Title: Rattus norvegicus Mcc, MCC regulator of WNT signaling pathway

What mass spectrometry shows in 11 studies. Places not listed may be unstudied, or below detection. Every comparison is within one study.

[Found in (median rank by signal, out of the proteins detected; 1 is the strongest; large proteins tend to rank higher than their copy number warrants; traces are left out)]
astrocytes | #2400 of 3700 (1 study)
heart left ventricle | #2500 of 3900 (1 study)
heart | #3300 of 6500 (2 studies, 2500 to 4200)
neurointermediate lobe of pituitary | #4000 of 7400 (2 studies, 3900 to 4100)
left ventricle | #3500 of 5400 (1 study)
glomerulus | #3800 of 6200 (1 study)
right ventricle | #3600 of 5300 (1 study)
cardiomyocytes | #3700 of 5500 (1 study)
bone marrow mesenchymal stromal cells | #5000 of 7300 (1 study)

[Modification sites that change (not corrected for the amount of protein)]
S125 phosphorylation (A0A0G2K6G7): differentiated rat L6 myotubes | aripiprazole vs untreated | 1.5× higher (n=4)
S127 phosphorylation (A0A0G2K6G7): differentiated rat L6 myotubes | aripiprazole vs untreated | quantified only in aripiprazole (n=4)